# srsf11, Serine/arginine-rich splicing factor 11 in Xenopus tropicalis

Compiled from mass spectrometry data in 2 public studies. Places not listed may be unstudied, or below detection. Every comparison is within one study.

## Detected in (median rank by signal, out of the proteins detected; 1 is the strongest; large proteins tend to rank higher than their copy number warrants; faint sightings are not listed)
• embryo	#1100 of 1900 (1 study)
• toe tip	#1400 of 2300 (1 study)
• back skin	#1400 of 2100 (1 study)